== Mus musculus Synaptopodin (Synpo) (entries 1 to 163 of 327) ==

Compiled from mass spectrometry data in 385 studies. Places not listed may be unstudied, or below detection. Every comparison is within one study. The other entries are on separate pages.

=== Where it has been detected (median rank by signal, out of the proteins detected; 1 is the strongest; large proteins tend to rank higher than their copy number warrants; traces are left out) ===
* glomeruli [#42 of 9700 (1 study)]
* glomerulus [#97 of 4200 (5 studies, 28 to 1000)]
* kidney glomerulus [#210 of 8800 (1 study)]
* podocytes [#200 of 5500 (2 studies, 87 to 310)]
* skeletal muscle fibers [#170 of 1500 (3 studies, 120 to 1200)]
* muscle-tendon junction [#280 of 3400 (1 study)]
* prefrontal cortex [#390 of 5600 (4 studies, 270 to 730)]
* cerebral cortex [#370 of 4500 (15 studies, middle half 280 to 660)]
* cortex [#300 of 2500 (5 studies, 150 to 770)]
* soleus muscle [#310 of 2700 (9 studies, middle half 250 to 420)]
* frontal cortex [#450 of 5400 (2 studies, 300 to 610)]
* motor cortex [#320 of 2100 (1 study)]
* aortic root [#350 of 2400 (1 study)]
* extensor digitorum longus muscle [#420 of 3400 (2 studies, 330 to 520)]
* striatum [#510 of 4700 (11 studies, middle half 330 to 820)]
* skeletal muscle [#510 of 3300 (15 studies, middle half 430 to 900)]
* bEnd.3 cells [#670 of 5300 (2 studies, 540 to 800)]
* flexor digitorum brevis muscle [#380 of 1700 (1 study)]
* medial prefrontal cortex [#460 of 2400 (1 study)]
* cardiac endothelial cells [#440 of 2100 (1 study)]
* tendon [#610 of 3600 (1 study)]
* aortic arch [#450 of 1900 (2 studies, 360 to 540)]
* thoracic aorta [#680 of 4400 (2 studies, 390 to 960)]
* brain [#790 of 5200 (40 studies, middle half 500 to 940)]
* dentate gyrus [#700 of 3800 (2 studies, 420 to 980)]
* muscle [#680 of 3500 (2 studies, 660 to 700)]
* right ventricle [#800 of 4800 (4 studies, 450 to 1800)]
* diaphragm [#910 of 6100 (1 study)]
* hippocampus [#770 of 4100 (42 studies, middle half 620 to 1100)]
* left ventricle [#840 of 4700 (6 studies, 490 to 1900)]
* gastrocnemius muscle [#690 of 3100 (6 studies, 450 to 1100)]
* triceps brachii muscle [#570 of 2000 (1 study)]
* aorta [#770 of 3600 (5 studies, 410 to 1100)]
* heart [#810 of 3900 (27 studies, middle half 550 to 1100)]
* middle cerebral artery [#430 of 1100 (1 study)]
* hepatoma cells [#1300 of 8600 (1 study)]
* caudate putamen [#560 of 1500 (1 study)]
* calvarial osteoblasts [#1100 of 4800 (1 study)]
* olfactory bulb [#970 of 3600 (3 studies, 740 to 1300)]
* NIH-3T3 cells [#1200 of 5700 (3 studies, 680 to 1900)]
* abscess interface (Mus musculus with Staphylococcus aureus) [#770 of 2200 (1 study)]
* quadriceps muscle [#920 of 3100 (3 studies, 540 to 1500)]
* small mesenteric artery [#540 of 1100 (1 study)]
* tenocytes [#1300 of 6200 (1 study)]
* ovary [#1400 of 6900 (2 studies, 450 to 2300)]
* nucleus accumbens [#700 of 1700 (4 studies, 330 to 1300)]
* skin fibroblasts [#1200 of 5400 (1 study)]
* kidney cortex [#720 of 1800 (1 study)]
* fibroblasts [#1600 of 7900 (1 study)]
* mesangial cells [#1100 of 3500 (1 study)]
* granulosa cells [#1000 of 3200 (1 study)]
* left atrium [#1400 of 5300 (2 studies, 660 to 2100)]
* heart infarct border zone [#1000 of 2900 (1 study)]
* right atrium [#1400 of 5500 (2 studies, 820 to 2000)]
* oocytes [#1000 of 2800 (4 studies, 370 to 2000)]
* heart left ventricle [#920 of 2200 (5 studies, 500 to 1800)]
* cardiac outflow tract [#1600 of 6200 (1 study)]
* tibialis anterior muscle [#890 of 2000 (3 studies, 750 to 1300)]
* lung [#1600 of 5800 (15 studies, middle half 1500 to 2100)]
* corpus callosum [#1500 of 5100 (2 studies, 590 to 2400)]
* kidney tubules [#1700 of 6100 (2 studies, 1600 to 1900)]
* cardiomyocytes [#1700 of 5800 (2 studies, 410 to 3000)]
* primary neurons [#2100 of 9200 (1 study)]
* CD8+ T cells [#2000 of 7700 (3 studies, 1700 to 4300)]
* full-grown oocytes [#1300 of 3200 (2 studies, 640 to 1900)]
* superior mesenteric artery [#1100 of 2400 (1 study)]
* intestine [#2000 of 7600 (3 studies, 1700 to 4000)]
* large intestine [#2000 of 7300 (1 study)]
* hippocampal slice culture [#990 of 1700 (1 study)]
* cecal submucosal edema [#1100 of 2100 (1 study)]
* alveolar type 2 cells [#1500 of 3700 (1 study)]
* small intestine [#1800 of 5200 (1 study)]
* rectus femoris muscle [#1300 of 2700 (1 study)]
* hippocampal CA pyramidal cell layer [#1500 of 3800 (1 study)]
* B16-F10 cells [#2300 of 7400 (1 study)]
* hippocampal graft (Homo sapiens with Mus musculus) [#2400 of 7600 (1 study)]
* lung fibroblasts [#2300 of 7100 (1 study)]
* brain endothelial cells [#1900 of 4300 (1 study)]
* circle of Willis [#1800 of 4000 (1 study)]
* pulmonary artery smooth muscle cells [#1300 of 2200 (1 study)]
* kidney abscess (Mus musculus with Staphylococcus aureus) [#1300 of 2100 (1 study)]
* gonadal adipose tissue [#2400 of 6400 (1 study)]
* kidney [#2300 of 5900 (17 studies, middle half 1900 to 2700)]
* embryo head [#2600 of 7400 (1 study)]
* E0771 cells [#2400 of 6000 (1 study)]
* C2C12 cells [#2400 of 6100 (2 studies, 1700 to 3100)]
* hippocampal neurons [#2700 of 7300 (2 studies, 2600 to 2800)]
* embryonic fibroblasts [#2600 of 6500 (14 studies, middle half 1500 to 2800)]
* distal colon [#2500 of 6000 (1 study)]
* mixed forebrain culture [#1900 of 3300 (1 study)]
* lung tumor [#2500 of 5500 (1 study)]
* thalamus [#3100 of 8800 (1 study)]
* dentate gyrus granule cell layer [#2000 of 3700 (1 study)]
* colon [#3000 of 8200 (4 studies, 1900 to 5700)]
* pancreatic islets [#2900 of 7200 (4 studies, 2000 to 3500)]
* ileum [#2700 of 6100 (1 study)]
* adipose tissue [#2800 of 6500 (1 study)]
* pericytes [#2500 of 5000 (1 study)]
* subcutaneous white adipose tissue [#2900 of 7100 (2 studies, 1700 to 4200)]
* cortical neurons [#2700 of 5900 (2 studies, 2100 to 3400)]
* proximal colon [#2800 of 5900 (1 study)]
* cultured hippocampal neurons [#2400 of 4400 (1 study)]
* hepatocytes [#2600 of 5300 (2 studies, 2500 to 2700)]
* glomerular endothelial cells [#2300 of 4000 (1 study)]
* cortico-hippocampal neurons [#2300 of 3800 (1 study)]
* forebrain [#2600 of 4700 (2 studies, 380 to 4900)]
* C2C12 myotubes [#2900 of 5400 (2 studies, 2300 to 3400)]
* colon epithelial cells [#3300 of 6800 (3 studies, 2200 to 4000)]
* MIN6 cells [#3600 of 8300 (1 study)]
* liver [#3400 of 7200 (13 studies, middle half 2100 to 4400)]
* mIMCD3 cells [#3000 of 5500 (1 study)]
* hypothalamus [#3400 of 7100 (3 studies, 2500 to 4200)]
* spleen [#3700 of 8100 (7 studies, 1300 to 5500)]
* colon epithelium (Mus musculus with Citrobacter rodentium) [#3300 of 6300 (1 study)]
* sciatic nerve [#3500 of 7000 (3 studies, 2400 to 3900)]
* T cells [#2800 of 4000 (1 study)]
* intestinal crypts [#2800 of 4100 (1 study)]
* paw skin [#3700 of 6900 (2 studies, 3300 to 4200)]
* stomach [#3900 of 7700 (3 studies, 2200 to 5200)]
* forebrain excitatory neurons [#3100 of 4700 (1 study)]
* visceral adipose tissue [#3700 of 6400 (2 studies, 2400 to 4900)]
* dorsal root ganglion [#4100 of 7900 (3 studies, 3500 to 4400)]
* B16 cells [#3600 of 5600 (1 study)]
* intestinal epithelial cells [#4100 of 7300 (1 study)]
* subcutaneous adipose tissue [#4500 of 8700 (1 study)]
* brown adipose tissue [#3900 of 6000 (3 studies, 3000 to 4800)]
* liver sinusoidal endothelial cells [#4200 of 6500 (1 study)]
* mammary xenograft tumor (Homo sapiens with Mus musculus) [#4900 of 8300 (1 study)]
* thymus [#5000 of 7900 (2 studies, 4700 to 5300)]
* ML-1 cells [#5000 of 7100 (1 study)]
* Hepa 1-6 cells [#5300 of 7800 (1 study)]
* gonadal white adipocytes [#5300 of 7600 (1 study)]
* testis [#5800 of 8600 (3 studies, 4400 to 7000)]

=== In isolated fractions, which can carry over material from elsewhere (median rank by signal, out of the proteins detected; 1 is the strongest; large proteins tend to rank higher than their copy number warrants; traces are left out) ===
* brain, synaptoneurosomes [#140 of 4300 (1 study)]
* cerebral cortex, synaptoneurosomes [#180 of 5500 (2 studies, 160 to 210)]
* prefrontal cortex, synaptic membranes [#140 of 3100 (1 study)]
* striatum, synaptic membranes [#200 of 3000 (1 study)]
* hippocampus, synaptic membranes [#210 of 2900 (1 study)]
* brain, membranes [#340 of 3900 (3 studies, 310 to 420)]
* cerebral cortex, synaptic membranes [#180 of 1100 (1 study)]
* C2C12 cells, nucleus [#420 of 5800 (1 study)]
* heart, membranes [#410 of 4900 (1 study)]
* hippocampus, FACS-sorted mossy fiber synaptosomes [#370 of 2400 (1 study)]
* hippocampus, synaptosomes [#500 of 4000 (4 studies, 250 to 800)]
* synaptosomes [#420 of 2300 (2 studies, 370 to 460)]
* frontal cortex, synaptosomes [#500 of 2800 (1 study)]
* bone marrow-derived dendritic cells, phagosomes [#460 of 2300 (1 study)]
* hippocampus, autophagic vesicles [#440 of 1800 (1 study)]
* striatum, synaptosomes [#930 of 7800 (1 study)]
* skeletal muscle, insoluble fraction [#440 of 1800 (1 study)]
* cerebral cortex, synaptosomes [#860 of 6400 (2 studies, 420 to 1300)]
* cerebral cortex, cytosol [#1200 of 8200 (1 study)]
* hippocampus, P2 membrane fraction [#730 of 2900 (1 study)]
* small intestinal epithelial cells, membranes [#1100 of 6400 (1 study)]
* striatum synaptosomes, synaptosomes [#750 of 2500 (1 study)]
* brain, mitochondria [#860 of 3100 (1 study)]
* hippocampus, cytosol [#1400 of 7800 (1 study)]
* bone marrow, cytoplasm [#1800 of 8000 (1 study)]
* kidney, nuclear extract [#1900 of 7200 (1 study)]
* lung, nuclear extract [#2200 of 7400 (1 study)]

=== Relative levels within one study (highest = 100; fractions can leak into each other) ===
* podocytes 100, mesangial cells 5, glomerular endothelial cells 1
* brain 100, kidney 98, liver 31
* skeletal muscle 100, muscle-tendon junction 67, tendon 26